**Paracoccidioides brasiliensis PADG_01886, Adenosylhomocysteinase**

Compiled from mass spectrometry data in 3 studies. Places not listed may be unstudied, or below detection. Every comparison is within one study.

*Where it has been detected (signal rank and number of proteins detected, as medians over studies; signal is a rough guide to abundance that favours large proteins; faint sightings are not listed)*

• cultured cells | no. 55 of 1000 (2 studies, 52 to 58)
• yeast cells | no. 61 of 1200 (1 study)

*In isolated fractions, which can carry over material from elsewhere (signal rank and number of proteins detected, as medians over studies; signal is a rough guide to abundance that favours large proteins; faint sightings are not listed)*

• cultured cells, extracellular vesicles | no. 41 of 660 (1 study)